# PGK2 Phosphoglycerate kinase 2, Sus scrofa [Q6RI85]

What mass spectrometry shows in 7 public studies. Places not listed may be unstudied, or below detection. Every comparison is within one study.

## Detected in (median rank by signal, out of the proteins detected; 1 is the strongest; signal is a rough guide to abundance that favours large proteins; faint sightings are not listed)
sperm — rank 38 of 1500 (2 studies, 25 to 50)
sperm — rank 49 of 1700 (1 study)
fermented sausage (Sus scrofa with Lactococcus lactis) — rank 750 of 1900 (1 study)
pancreas — rank 3100 of 6900 (1 study)
pituitary gland — rank 3500 of 6400 (1 study)

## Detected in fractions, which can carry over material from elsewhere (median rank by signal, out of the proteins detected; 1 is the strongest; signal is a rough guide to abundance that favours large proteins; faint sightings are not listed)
seminal plasma, extracellular vesicles — rank 220 of 1800 (1 study)